## Proteome of microdissected esophageal epithelium from pediatric biopsies (Homo sapiens) (1 to 356 of 2497)

Esophageal biopsies from children were formalin-fixed and paraffin-embedded, and the epithelial layer was cut away from the underlying tissue under the microscope before protein extraction. The children had eosinophilic esophagitis, either active or in histologic remission, gastroesophageal reflux disease as an inflammatory comparison, or functional disorders without inflammation. All of these conditions are pooled here. Eosinophilic esophagitis is a chronic allergic inflammation of the esophagus marked by eosinophils infiltrating the squamous epithelium.

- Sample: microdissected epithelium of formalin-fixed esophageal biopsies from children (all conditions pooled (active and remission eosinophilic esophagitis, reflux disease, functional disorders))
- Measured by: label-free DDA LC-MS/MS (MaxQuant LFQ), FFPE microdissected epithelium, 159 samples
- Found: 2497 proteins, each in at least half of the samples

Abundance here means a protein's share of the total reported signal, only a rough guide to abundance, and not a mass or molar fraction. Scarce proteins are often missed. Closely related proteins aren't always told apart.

Gene name	Protein id	Share (%)	Found in
KRT4	P19013	6.2	159/159
KRT13	P13646	4.7	159/159
KRT5	P13647	3.4	159/159
ANXA1	P04083	3.1	159/159
ACTG1	P63261	2.3	159/159
HSPB1	P04792	2	159/159
KRT6B	P04259	1.6	159/159
S100A9	P06702	1.6	159/159
H2BC4/H2BC14/H2BC15/…	P62807	1.6	159/159
KRT19	P08727	1.4	159/159
H2AC20/H2AC18	Q16777	1.1	159/159
H4C1	P62805	1	159/159
S100A8	P05109	0.96	159/159
CSTB	P04080	0.87	159/159
TXN	P10599	0.8	159/159
RPS27A/UBC	P62979	0.76	159/159
SPRR3	Q9UBC9	0.75	159/159
KRT14	P02533	0.74	159/159
KRT6A	P02538	0.7	159/159
H3C1/H3-4	P68431	0.7	159/159
SFN	P31947	0.59	159/159
CSTA	P01040	0.58	159/159
TUBA1B	P68363	0.56	159/159
CRNN	Q9UBG3	0.52	159/159
EEF1A1/EEF1A1P5	P68104	0.51	159/159
ANXA2/ANXA2P2	P07355	0.5	159/159
HSPA1B/HSPA1A	P0DMV9	0.46	159/159
DSP	P15924	0.36	159/159
GSTP1	P09211	0.36	159/159
PPIA	P62937	0.35	159/159
YWHAZ	P63104	0.34	159/159
ENO1	P06733	0.34	159/159
GAPDH	P04406	0.34	159/159
LGALS7	P47929	0.34	159/159
VIM	P08670	0.34	159/159
TGM3	Q08188	0.33	159/159
ACTN4	O43707	0.32	159/159
PRDX1	Q06830	0.32	159/159
KRT15	P19012	0.32	159/159
HSP90AB1	P08238	0.31	159/159
H1-2	P16403	0.31	159/159
H3-7	Q5TEC6	0.31	159/159
ATP5F1A	P25705	0.3	159/159
AHNAK	Q09666	0.28	159/159
JUP	P14923	0.27	159/159
HSPA8	P11142	0.26	159/159
S100A14	Q9HCY8	0.26	159/159
PFN1	P07737	0.26	159/159
TUBB4B	P68371	0.26	159/159
S100A16	Q96FQ6	0.24	159/159
KIAA1328	Q86T90	0.24	155/159
S100A11	P31949	0.23	159/159
PPL	O60437	0.23	159/159
VDAC1	P21796	0.23	159/159
PKM	P14618	0.23	159/159
HSPD1	P10809	0.22	159/159
MYL6	P60660	0.21	159/159
SERPINB3	P29508	0.21	159/159
RPS28	P62857	0.21	159/159
SERPINB1	P30740	0.2	159/159
FABP5	Q01469	0.2	159/159
OXA1L	Q15070	0.2	122/159
P4HB	P07237	0.2	159/159
EZR	P15311	0.19	159/159
ATP5F1B	P06576	0.19	159/159
HNRNPA2B1	P22626	0.19	159/159
HNRNPK	P61978	0.19	159/159
S100A6	P06703	0.19	159/159
CRABP2	P29373	0.18	159/159
HSP90B1	P14625	0.18	159/159
S100A2	P29034	0.18	158/159
ALDOA	P04075	0.18	159/159
KRT78	Q8N1N4	0.17	159/159
IGHG1	P01857	0.17	159/159
EVPL	Q92817	0.17	159/159
ALDH3A1	P30838	0.17	159/159
PGD	P52209	0.17	159/159
KRT2	P35908	0.16	159/159
DSG3	P32926	0.16	159/159
TPI1	P60174	0.16	159/159
LDHA	P00338	0.16	159/159
KRT1	P04264	0.16	159/159
TUBB	P07437	0.16	159/159
MYH9	P35579	0.16	159/159
VAPA	Q9P0L0	0.15	159/159
LMNA	P02545	0.15	159/159
MDH2	P40926	0.15	159/159
ATP5PO	P48047	0.15	159/159
H1-5	P16401	0.15	159/159
CFL1	P23528	0.14	159/159
YWHAE	P62258	0.14	159/159
PDIA3	P30101	0.14	159/159
PKP1	Q13835	0.14	159/159
RPLP2	P05387	0.14	159/159
CTNNA1	P35221	0.14	159/159
MT-CO2	P00403	0.14	159/159
CALML3	P27482	0.14	159/159
RAB10	P61026	0.14	159/159
IMMT	Q16891	0.14	159/159
EEF2	P13639	0.14	159/159
PGK1	P00558	0.14	159/159
CD9	P21926	0.13	159/159
TRIM29	Q14134	0.13	159/159
RNASE3	P12724	0.13	127/159
KRT16	P08779	0.13	159/159
LY6D	Q14210	0.13	126/159
RPLP1	P05386	0.12	145/159
A2ML1	A8K2U0	0.12	159/159
EIF4G2	P78344	0.12	159/159
SLC25A5	P05141	0.12	159/159
TPM1	P09493	0.12	159/159
DLD	P09622	0.12	159/159
C6orf132	Q5T0Z8	0.12	159/159
PGAM1	P18669	0.12	159/159
LGALS3	P17931	0.12	159/159
CAPN1	P07384	0.12	159/159
RPL27A	P46776	0.12	159/159
HSPA6/HSPA7	P17066	0.11	100/159
FGG	P02679	0.11	159/159
H2AZ2/H2AZ1	Q71UI9	0.11	159/159
KRT8	P05787	0.11	159/159
VCP	P55072	0.11	159/159
PRDX2	P32119	0.11	159/159
UBA1	P22314	0.11	159/159
TACSTD2	P09758	0.11	159/159
HSP90AA1	P07900	0.11	159/159
TAGLN2	P37802	0.1	159/159
CLCA4	Q14CN2	0.1	159/159
COL1A1	P02452	0.1	159/159
PTBP1	P26599	0.1	159/159
TKT	P29401	0.1	159/159
IQGAP1	P46940	0.1	159/159
PRDX6	P30041	0.1	159/159
RPS7	P62081	0.1	159/159
RPL4	P36578	0.099	159/159
RPS9	P46781	0.099	159/159
RPSA	P08865	0.099	159/159
RPS19	P39019	0.099	159/159
CKMT1A	P12532	0.098	159/159
IL1RN	P18510	0.098	159/159
RPS10	P46783	0.098	159/159
RPS2	P15880	0.097	159/159
HSPA5	P11021	0.096	159/159
NIBAN2	Q96TA1	0.093	159/159
RPS4X	P62701	0.093	159/159
PRDX5	P30044	0.092	159/159
HNRNPA1/HNRNPA1L2	P09651	0.091	159/159
LTA4H	P09960	0.091	159/159
ZNF185	O15231	0.09	159/159
IVL	P07476	0.088	159/159
SPINK5	Q9NQ38	0.088	159/159
CLIC1	O00299	0.088	159/159
GSN	P06396	0.087	159/159
PITPNB	P48739	0.087	157/159
RPL11	P62913	0.087	159/159
PLEC	Q15149	0.086	159/159
RPS3	P23396	0.086	159/159
TWF1	Q12792	0.086	159/159
NPM1	P06748	0.085	159/159
DYNLL1/DYNLL2	P63167	0.085	159/159
SERPINA3	P01011	0.085	157/159
EPX	P11678	0.085	155/159
KRT7	P08729	0.085	159/159
ALDOC	P09972	0.084	159/159
RPL7	P18124	0.084	159/159
APOA1	P02647	0.084	159/159
RPS20	P60866	0.084	159/159
YWHAB	P31946	0.084	159/159
ACTR2	P61160	0.084	159/159
HNRNPA0	Q13151	0.083	159/159
KRT9	P35527	0.083	159/159
IGKC	P01834	0.083	159/159
EEF1G	P26641	0.082	159/159
RPL14	P50914	0.082	159/159
CTNNA2	P26232	0.082	130/159
SERPINB5	P36952	0.082	159/159
KRT3	P12035	0.082	159/159
RPL18	Q07020	0.081	159/159
RPL6	Q02878	0.081	159/159
RPS8	P62241	0.081	159/159
HNRNPC	G3V4C1	0.079	159/159
ARF1/ARF3	P84077	0.079	159/159
RPL23A	P62750	0.079	159/159
RPL15	P61313	0.079	159/159
EIF5A/EIF5AL1/EIF5A2	P63241	0.078	159/159
S100A10	P60903	0.078	156/159
RPL9	P32969	0.078	159/159
HSPE1	P61604	0.078	159/159
H2BC21/H2BC3/H2BC17/…	Q16778	0.077	157/159
HNRNPH1	P31943	0.077	159/159
EIF4A1	P60842	0.077	159/159
CD44	P16070	0.076	159/159
SDC1	P18827	0.076	159/159
KRT10	P13645	0.076	159/159
NCL	P19338	0.076	159/159
FAT2	Q9NYQ8	0.076	102/159
ECM1	Q16610	0.075	159/159
VPS26A	O75436	0.074	159/159
EPPK1	P58107	0.074	159/159
UTRN	P46939	0.073	159/159
RNH1	P13489	0.073	159/159
RPL19	P84098	0.073	159/159
DUOX1	Q9NRD9	0.073	159/159
RPL32	P62910	0.073	159/159
SCEL	O95171	0.072	159/159
RPL7A	P62424	0.072	159/159
MAP4	P27816	0.072	159/159
GDI2	P50395	0.071	159/159
FASN	P49327	0.07	159/159
RPS16	P62249	0.07	159/159
RPLP0/RPLP0P6	P05388	0.07	159/159
CALR	P27797	0.07	159/159
RPL31	P62899	0.07	159/159
TMSB4X	P62328	0.069	155/159
CLTC	Q00610	0.069	159/159
EEF1D	P29692	0.068	159/159
HMGB1/HMGB1P1	P09429	0.068	159/159
CDH1	P12830	0.068	159/159
RPS18	P62269	0.067	159/159
CAPZA1	P52907	0.067	159/159
GPI	P06744	0.067	159/159
CAPG	P40121	0.067	159/159
TMEM109	Q9BVC6	0.066	158/159
CCT6A	P40227	0.066	159/159
ACTR3	P61158	0.066	159/159
TUBB6	Q9BUF5	0.066	159/159
PPIB	P23284	0.066	159/159
ANXA3	P12429	0.065	159/159
RPS14	P62263	0.065	159/159
MYL12B	O14950	0.065	159/159
HOOK1	Q9UJC3	0.065	136/159
ARHGEF1	Q92888	0.065	151/159
LDHB	P07195	0.064	159/159
GNB2	P62879	0.064	159/159
ATP6V1A	P38606	0.064	159/159
ADH7	P40394	0.064	159/159
RPL8	P62917	0.063	159/159
CTNND1	O60716	0.063	159/159
RPL18A	Q02543	0.063	159/159
ANXA5	P08758	0.063	159/159
PCBP1	Q15365	0.063	159/159
RPS3A	P61247	0.062	159/159
RPS13	P62277	0.062	159/159
ATP11B	Q9Y2G3	0.061	159/159
HSPA9	P38646	0.061	159/159
RPL10A	P62906	0.061	159/159
RACK1	P63244	0.061	159/159
RPS23	P62266	0.061	159/159
RPL34	P49207	0.06	159/159
TPM3	A0A087WWU8	0.06	159/159
RPN2	P04844	0.06	159/159
RPS25	P62851	0.06	159/159
CAP1	Q01518	0.06	159/159
POSTN	Q15063	0.06	159/159
MSN	P26038	0.06	159/159
RPL13	P26373	0.06	159/159
RPS11	P62280	0.059	159/159
PDIA6	Q15084	0.059	159/159
POTEE	Q6S8J3	0.059	159/159
RPL12	P30050	0.058	159/159
EEF1B2	P24534	0.058	159/159
CBR1	P16152	0.058	159/159
RPS26/RPS26P11	P62854	0.058	158/159
DSC2	Q02487	0.058	159/159
RAB11B	Q15907	0.058	159/159
HNRNPU	Q00839	0.057	159/159
CAST	P20810	0.057	159/159
CPNE3	O75131	0.057	159/159
COL1A2	P08123	0.057	159/159
HNRNPM	P52272	0.057	159/159
RPL29	P47914	0.056	159/159
HNRNPD	Q14103	0.056	159/159
SFPQ	P23246	0.056	159/159
TALDO1	P37837	0.056	159/159
RPS12	P25398	0.056	159/159
C1QBP	Q07021	0.056	159/159
GBP7	Q8N8V2	0.055	159/159
YWHAQ	P27348	0.055	159/159
TCP1	P17987	0.055	159/159
PSME1	Q06323	0.055	159/159
SLC25A3	Q00325	0.055	159/159
SLK	Q9H2G2	0.055	159/159
PEBP1	P30086	0.054	159/159
RAB1B	Q9H0U4	0.054	159/159
ARHGDIA	P52565	0.054	159/159
PSMD4	P55036	0.054	159/159
CALM3/CALM2/CALM1	P0DP25	0.054	159/159
RPS6	P62753	0.054	159/159
ANXA8L1	Q5VT79	0.054	159/159
SKP1	P63208	0.054	159/159
CS	O75390	0.053	159/159
TPM4	P67936	0.053	159/159
PSMA4	P25789	0.053	159/159
RPL13A	P40429	0.053	159/159
ALDH9A1	P49189	0.053	159/159
TGM1	P22735	0.052	159/159
HBD	P02042	0.052	159/159
GALK1	P51570	0.052	159/159
SNRPD1	P62314	0.052	158/159
COX5B	P10606	0.051	155/159
SERPINB2	P05120	0.051	159/159
LYPD3	O95274	0.051	158/159
KRT18	P05783	0.051	159/159
CEACAM5	P06731	0.051	159/159
ATP1A1	P05023	0.051	159/159
DDX5	P17844	0.051	159/159
RPL3	P39023	0.05	159/159
COX5A	P20674	0.05	159/159
KRT72	Q14CN4	0.05	115/159
COX4I1	P13073	0.05	159/159
PKP3	Q9Y446	0.05	159/159
RPS15A	P62244	0.05	159/159
VAMP8	Q9BV40	0.049	159/159
RPS17	P08708	0.049	159/159
PACSIN3	Q9UKS6	0.049	159/159
RAD50	Q92878	0.049	153/159
ARPC4	P59998	0.048	159/159
ARPC2	O15144	0.048	159/159
CTSD	P07339	0.048	159/159
NME2/NME2P1	P22392	0.048	159/159
FLNA	P21333	0.048	159/159
NHERF1	O14745	0.048	159/159
TUFM	P49411	0.047	159/159
GLTP	Q9NZD2	0.047	159/159
RAN	P62826	0.047	159/159
GOT2	P00505	0.047	159/159
MIF	P14174	0.047	155/159
IGLC2/IGLC3/IGLC6	P0DOY2	0.046	159/159
VCL	P18206	0.046	159/159
RPL23	P62829	0.046	159/159
MACROH2A1	O75367	0.046	159/159
RAP1A	P62834	0.046	159/159
SULT2B1	O00204	0.046	158/159
FGA	P02671	0.046	159/159
ECI1	P42126	0.045	159/159
CLIC3	O95833	0.045	159/159
KRT17	Q04695	0.045	159/159
CRIP2	P52943	0.045	159/159
TAF15	Q92804	0.044	159/159
RPL28	P46779	0.044	159/159
RPL24	P83731	0.044	159/159
NACA	Q13765	0.044	159/159
RAB6A	P20340	0.044	159/159
COX7A2	P14406	0.044	155/159
CYSRT1	A8MQ03	0.044	152/159
FKBP15	Q5T1M5	0.044	136/159
PABPC1	P11940	0.043	159/159
CAPZB	B1AK88	0.043	159/159
XRCC6	P12956	0.043	159/159
RPL17	P18621	0.043	159/159
DSC3	Q14574	0.043	159/159
INPP1	P49441	0.043	156/159
TMED10	P49755	0.043	159/159
A2M	P01023	0.042	159/159
FAU	P62861	0.042	142/159
SERPINB4	P48594	0.042	159/159

The most abundant proteins are the keratin pair of non-keratinizing stratified squamous epithelium, KRT4 and KRT13, together with the basal-layer keratin KRT5; KRT14 is also high. Cornified envelope and barrier proteins such as SPRR3, cornulin and transglutaminase 3 are also prominent. S100A8/S100A9 may partly come from infiltrating immune cells. Values are shares of total intensity, not absolute amounts. The 159 samples are repeated biopsies, including follow-ups, from 64 children.